== Mus musculus Terf2ip (Telomeric repeat-binding factor 2-interacting protein 1) ==

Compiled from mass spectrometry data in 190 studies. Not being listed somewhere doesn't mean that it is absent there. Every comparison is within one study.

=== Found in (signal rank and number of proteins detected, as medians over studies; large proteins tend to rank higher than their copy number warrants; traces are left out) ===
  adipose tissue: no. 1600 of 6500 (1 study)
  inhibitory forebrain neurons: no. 1200 of 3800 (1 study)
  cone photoreceptors: no. 700 of 1100 (1 study)
  retinal progenitor cells: no. 1600 of 4700 (1 study)
  fetal liver HSPCs: no. 1500 of 3800 (1 study)
  cortical neurons (Mus musculus with West Nile virus): no. 1800 of 4800 (1 study)
  microglia: no. 2200 of 6700 (4 studies, 1700 to 3900)
  B cells: no. 2100 of 6000 (3 studies, 2100 to 2400)
  retina: no. 1900 of 4500 (10 studies, middle half 1500 to 2300)
  hepatoma cells: no. 2600 of 8600 (1 study)
  embryo head: no. 2500 of 7400 (1 study)
  colon epithelium (Mus musculus with Citrobacter rodentium): no. 2300 of 6300 (1 study)
  preMegE bone marrow progenitors: no. 1900 of 4200 (1 study)
  spleen B cells: no. 2200 of 5900 (2 studies, 2000 to 2500)
  preCFU-E bone marrow progenitors: no. 2100 of 4400 (1 study)
  cortical neurons: no. 2400 of 5800 (4 studies, 1600 to 4600)
  astrocytes: no. 2600 of 6200 (1 study)
  marginal zone B cells: no. 2400 of 4900 (1 study)
  splenic marginal zone B cells: no. 2400 of 4900 (1 study)
  neural retina: no. 2700 of 6200 (2 studies, 2500 to 2900)
  spinal cord stem cell cultures: no. 2400 of 4900 (1 study)
  activated splenocytes: no. 2400 of 5000 (1 study)
  blood progenitor cells: no. 3100 of 8300 (1 study)
  neocortex: no. 2500 of 5100 (1 study)
  mammary xenograft tumor (Homo sapiens with Mus musculus): no. 3100 of 8100 (1 study)
  CGR8 cells: no. 2700 of 6000 (1 study)
  bone marrow pro/pre-B cells: no. 2200 of 4200 (1 study)
  Th17 cells: no. 2700 of 6000 (1 study)
  lymph node T cells: no. 2900 of 7000 (1 study)
  MutuDC cells: no. 2800 of 6400 (1 study)
  spermatocytes: no. 2900 of 7000 (1 study)
  gastruloids: no. 2300 of 4400 (1 study)
  CD4+ T cells: no. 2900 of 7100 (7 studies, 2100 to 3600)
  spleen T cells: no. 2100 of 3300 (1 study)
  T cells: no. 3100 of 6800 (2 studies, 2000 to 4200)
  activated B cells: no. 3300 of 7800 (2 studies, 2900 to 3700)
  brain endothelial cells: no. 2800 of 5500 (1 study)
  olfactory bulb: no. 2800 of 5200 (2 studies, 1100 to 4500)
  midbrain: no. 2800 of 5100 (1 study)
  round spermatids: no. 3300 of 7000 (1 study)
  forebrain excitatory neurons: no. 2700 of 4700 (1 study)
  pancreatic epithelial cells: no. 2900 of 5400 (1 study)
  neuroblastoma tumor: no. 3600 of 8200 (2 studies, 2700 to 4500)
  E0771 cells: no. 3200 of 6000 (1 study)
  Neuro-2a cells: no. 3600 of 7200 (2 studies, 2500 to 4600)
  glomerular endothelial cells: no. 2600 of 4000 (1 study)
  induced regulatory T cells: no. 2600 of 3800 (1 study)
  testis: no. 4200 of 9600 (2 studies, 3900 to 4400)
  cerebellum: no. 3500 of 6700 (4 studies, 2800 to 3900)
  embryonic stem cells: no. 3600 of 7000 (8 studies, middle half 3300 to 3900)
  head: no. 3300 of 5800 (1 study)
  mIMCD-3 cells: no. 3100 of 5100 (2 studies)
  skeletal muscle: no. 3800 of 7500 (2 studies, 3700 to 3900)
  spermatogonia: no. 3700 of 7300 (1 study)
  forebrain: no. 3800 of 7600 (1 study)
  Th2 cells: no. 3700 of 7200 (2 studies, 3600 to 3800)
  lung tumor: no. 2900 of 4400 (1 study)
  AML cells: no. 3300 of 5600 (1 study)
  thymus: no. 3900 of 7900 (2 studies, 3500 to 4300)
  somites: no. 3800 of 7500 (1 study)
  posterior presomitic mesoderm: no. 3800 of 7400 (1 study)
  embryonic fibroblasts: no. 3800 of 7100 (6 studies, 2500 to 5700)
  splenic red pulp macrophages: no. 3700 of 6400 (1 study)
  immortalized macrophages: no. 3200 of 4900 (1 study)
  pancreatic cancer cells: no. 3900 of 7100 (1 study)
  naive CD8+ T cells: no. 3200 of 4700 (2 studies, 2900 to 3500)
  anterior presomitic mesoderm: no. 4100 of 7500 (1 study)
  CD8+ T cells: no. 3900 of 6800 (10 studies, middle half 3500 to 4300)
  lung: no. 3900 of 6700 (4 studies, 1400 to 5900)
  ML-1 cells: no. 3900 of 7000 (1 study)
  embryonic cerebral cortex: no. 3700 of 6200 (2 studies, 3300 to 4100)
  hippocampus: no. 3900 of 6800 (3 studies, 3400 to 4700)
  spleen: no. 4300 of 8200 (6 studies, 2500 to 4800)
  fibroblasts: no. 3300 of 4800 (1 study)
  heart: no. 3400 of 4900 (1 study)
  pancreatic islets: no. 3800 of 5900 (3 studies, 3700 to 3900)
  MIN6 cells: no. 4500 of 8300 (1 study)
  brain: no. 4300 of 7700 (8 studies, middle half 3900 to 4700)
  glomerulus: no. 3900 of 6300 (3 studies, 3100 to 4400)
  stomach: no. 4500 of 8000 (2 studies, 3300 to 5600)
  Ba/F3 cells: no. 3800 of 5700 (1 study)
  bone marrow-derived macrophages: no. 4500 of 7800 (1 study)
  lung adenocarcinoma cells: no. 3800 of 5500 (1 study)
  cerebral cortex: no. 4100 of 6500 (2 studies, 3600 to 4600)
  cytotoxic T cells: no. 4200 of 6700 (4 studies, 3300 to 4300)
  femur: no. 4100 of 6200 (1 study)
  bone marrow inflammatory monocytes: no. 4200 of 6700 (1 study)
  lung fibroblasts: no. 4300 of 7100 (1 study)
  ovary: no. 4300 of 6900 (2 studies, 3600 to 5000)
  hematopoietic progenitor cells: no. 4200 of 6600 (1 study)
  striatum: no. 4400 of 7000 (2 studies, 2600 to 6100)
  mast cells: no. 4200 of 6600 (1 study)
  BV-2 cells: no. 4500 of 7100 (2 studies, 3800 to 5200)
  immortalized bone marrow-derived macrophages: no. 4200 of 6300 (1 study)
  colon epithelial cells: no. 4600 of 7300 (2 studies, 4400 to 4800)
  liver: no. 5000 of 8500 (2 studies, 3800 to 6100)
  Hepa 1-6 cells: no. 4800 of 7800 (1 study)
  NIH-3T3 cells: no. 4500 of 6800 (1 study)
  cardiac outflow tract: no. 4300 of 6200 (1 study)
  kidney: no. 5000 of 8200 (3 studies, 2700 to 5900)
  jejunum: no. 4900 of 7600 (2 studies, 3800 to 6000)
  peritoneal macrophages: no. 4600 of 6800 (1 study)
  kidney glomerulus: no. 5300 of 8800 (1 study)
  cortex: no. 4600 of 6700 (1 study)
  cultured microglia: no. 4800 of 7000 (1 study)
  IMG microglial cells: no. 5200 of 7700 (2 studies, 4700 to 5700)
  glomeruli: no. 6200 of 9700 (1 study)
  primary neurons: no. 6100 of 9200 (1 study)
  thalamus: no. 6000 of 8800 (1 study)

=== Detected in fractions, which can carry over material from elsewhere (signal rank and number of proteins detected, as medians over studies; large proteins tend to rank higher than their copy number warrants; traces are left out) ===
  brain, pericentric heterochromatin: no. 560 of 2800 (1 study)
  brain, nucleus: no. 730 of 3100 (1 study)
  embryonic stem cells, nuclear extract: no. 840 of 3800 (1 study)
  retina outer nuclear layer, outer nuclear layer: no. 900 of 3200 (1 study)
  pluripotent stem cells, chromatin: no. 1300 of 5600 (1 study)
  embryonic stem cells, nucleus: no. 1800 of 6700 (1 study)
  embryonic stem cells, chromatin: no. 2000 of 7900 (1 study)

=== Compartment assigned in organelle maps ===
  nucleus, including nuclear pore complex: cortical neurons
  nuclear pore complex/nuclear: primary neurons
  nuclear chromatin: E14TG2a cells
  chromatin: E14TG2a cells

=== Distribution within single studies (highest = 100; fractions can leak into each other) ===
  microglia 100, cultured microglia 7, BV-2 cells 6
  brain 100, kidney 52, liver 48
  fractions of neural stem cells: nucleus 100, whole 31, cytosol 12

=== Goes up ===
  Acly shRNA knockdown vs control, in mouse C3H10T1/2 cells: 1.9× (n=3)
  120 h vs 0 h, in mouse embryonic stem cell-derived gastruloids: 1.6× (n=3)
  wild-type Citrobacter rodentium infection vs uninfected, in intestinal epithelial cells isolated from the colon of mice: 1.4× (n=2)
  Ndufs4 knockout vs non-targeting control, in allograft tumors of mouse melanoma cells grown in C57BL/6 mice: 1.9× (n=4)

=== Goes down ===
  LPS + IL-4 stimulation vs naive, in primary B cells from mouse lymph nodes, activated in culture: 2× (n=3)
  activated vs naive, in primary B cells from mouse lymph nodes: 1.9× (n=3)
  LPS and IL-4 (24 h) vs naive, in CD19+ B cells sorted from lymph nodes of adult C57BL/6 mice: 1.6× (n=3)
  anti-CD40 + IL-4 (40 h) vs naive, in B cells purified from lymph nodes of adult C57BL/6 mice: 1.6× (n=3)
  anti-IgM (40 h) vs naive, in B cells purified from lymph nodes of adult C57BL/6 mice: 2.5× (n=3)
  anti-IgM + anti-CD40 (40 h) vs naive, in B cells purified from lymph nodes of adult C57BL/6 mice: 2.4× (n=3)
  anti-IgM + anti-CD40 + IL-4 (40 h) vs naive, in B cells purified from lymph nodes of adult C57BL/6 mice: 2.3× (n=3)
  anti-IgM + IL-4 (40 h) vs naive, in B cells purified from lymph nodes of adult C57BL/6 mice: 1.9× (n=3)
  FOXO inhibitor vs none, both under mTOR inhibitor for 5 days, in single pre-implantation mouse embryos: 2.1× (n=4)
  CD3/CD28 activation for 24 h vs non-stimulated, empty vector, in primary CD4+ T cells from mice transduced with an empty vector: 1.6× (n=4)
  CD3/CD28 activation for 48 h vs non-stimulated, empty vector, in primary CD4+ T cells from mice transduced with an empty vector: 1.9× (n=4)
  24 h of epiblast-like cell induction vs untreated, in mouse embryonic stem cells (E14TG2a) differentiated towards epiblast-like cells: 4.1× (n=4)
  48 h of epiblast-like cell induction vs untreated, in mouse embryonic stem cells (E14TG2a) differentiated towards epiblast-like cells: 4.6× (n=4)
  72 h of epiblast-like cell induction vs untreated, in mouse embryonic stem cells (E14TG2a) differentiated towards epiblast-like cells: 3.7× (n=4)
  2iL to serum/LIF for 7 days vs 2iL, in mouse E14Tg2a embryonic stem cells: 1.9× (n=3)
  epiblast-like cells (48 h differentiation) vs naive embryonic stem cells, both wild type, in epiblast-like cells differentiated for 48 h from mouse J1 embryonic stem cells vs naive mouse J1 embryonic stem cells cultured in 2i/LIF: 1.7× (n=3)
  LPS (6 h) vs untreated, in MARCKS knockout cells, in immortalized mouse macrophages with CRISPR MARCKS knockout: 3.6× (n=3)
  LPS (24 h) vs untreated, in MARCKS knockout cells, in immortalized mouse macrophages with CRISPR MARCKS knockout: 3.1× (n=3)
  4 weeks vs 1 week of age, in kidney of C57BL/6J mice: 1.9× (n=10)
  ethanol vs untreated, in wild-type cells, in mouse kidney medullary (KM) cells: quantified only in WT untreated (n=3)
  IgE, IL-4 and IL-33 vs untreated, in cultured primary mouse mast cells: 1.8× (n=4)
  beta-cell Vps41 knockout vs floxed control, in pancreatic islets of female mice: 2× (n=3)
  24 h 2D culture of primary hepatocytes vs whole liver, in primary hepatocytes isolated from liver of adult male C57BL/6NTac mice and 2D-cultured vs liver of adult male C57BL/6NTac mice: 2.2× (n=8)

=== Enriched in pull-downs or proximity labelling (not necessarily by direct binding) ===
  MECP2 BioID pull-down vs luciferase BioID control, in BioID streptavidin pull-downs from cultured mouse cortical neurons: 2.8× (n=3)
  TRF2 ChIP vs IgG ChIP, in ChIP pull-downs of crosslinked chromatin from mouse R1E embryonic stem cells: 350× (n=4)
  TRF2 ChIP vs IgG ChIP, in ChIP pull-downs of crosslinked chromatin from mouse liver: quantified only in TRF2 ChIP (n=4)
  PROX1 pull-down vs control IgG, in anti-PROX1 and control IgG chromatin pull-downs from crosslinked nuclear extracts of liver of adult C57BL/6N mice: quantified only in PROX1 (n=4)

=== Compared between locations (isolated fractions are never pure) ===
  isolated brain endothelial cells vs full brain tissue, in Mus musculus: 4.1× higher (n=4)
  cerebellum vs frontal cortex, in Mus musculus: 2.2× higher (n=8)
  BFP-positive vs reporter-negative cells, in FACS-sorted cells from mouse embryonic stem cell-derived gastruloids: quantified only in Rest (n=3)
  kidney vs brain, in Mus musculus: 1.9× lower (n=2)
  kidney vs liver, ZT4, in Mus musculus nuclear extract: 1.9× higher (n=3)
  liver vs brain, in Mus musculus: 2.1× lower (n=2)
  lung vs liver, in Mus musculus membranes: 18× lower (n=3)
  nucleus vs whole cell input, in mouse neural stem cells: 3.3× higher (n=4)
  nucleus vs cytosol, in mouse neural stem cells: 8.3× higher (n=4)
  podocytes vs endothelial cells, in Mus musculus: 1.8× lower (n=5)
  outer nuclear layer vs photoreceptor segments, in control mice, in Mus musculus: 19× higher (n=6)

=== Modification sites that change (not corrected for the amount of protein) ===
  S151 phosphorylation (Q91VL8): pilocarpine-induced status epilepticus vs mock treatment, both 4 h after, diazepam given to both, in hippocampus of adult male C57BL/6N mice: 1.4× higher (n=4)
  S200 phosphorylation (Q91VL8): TNF vs untreated, both insulin-stimulated, in mouse 3T3-L1 adipocytes differentiated in culture: 1.5× higher (n=4)
  S200 phosphorylation (Q91VL8): ruxolitinib and EPO vs EPO alone, wild-type JAK2, in mouse Ba/F3 pro-B cells expressing JAK2: 1.6× higher (n=4)
  S200 phosphorylation (Q91VL8): 72 h of epiblast-like cell induction vs untreated, in mouse embryonic stem cells (E14TG2a) differentiated towards epiblast-like cells: 4× lower (n=4)